Title: ttn.2, Titin, Danio rerio

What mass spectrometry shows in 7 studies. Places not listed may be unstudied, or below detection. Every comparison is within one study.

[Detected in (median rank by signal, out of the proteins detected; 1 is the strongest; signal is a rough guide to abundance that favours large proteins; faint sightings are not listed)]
larva; rank 6 of 6000 (1 study)
atrium; rank 22 of 5300 (1 study)
ventricle; rank 30 of 5000 (1 study)
embryo; rank 180 of 4600 (2 studies, 120 to 230)
gastrointestinal tract; rank 360 of 1700 (1 study)
heart atrium; rank 500 of 830 (1 study)
eye; rank 1300 of 2700 (1 study)